## SPCC613.01, Uncharacterized protein CC613.01 in Schizosaccharomyces pombe

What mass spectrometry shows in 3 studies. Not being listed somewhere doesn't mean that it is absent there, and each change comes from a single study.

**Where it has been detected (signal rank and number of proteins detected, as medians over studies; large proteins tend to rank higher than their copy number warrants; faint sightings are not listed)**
  cultured cells	rank 2200 of 3600 (1 study)

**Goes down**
  Schizosaccharomyces pombe whole-cell lysates; phosphate-free medium for 8 h vs before starvation: 6-fold
  Schizosaccharomyces pombe whole-cell lysates; phosphate-free medium for 12 h vs before starvation: 6.9-fold
  Schizosaccharomyces pombe whole-cell lysates; phosphate-free medium for 24 h vs before starvation: 8.8-fold
  culture medium of Schizosaccharomyces pombe cells grown in defined synthetic medium for 12 h; phosphate starvation for 12 h vs phosphate-replete medium: 2.7-fold (n=3)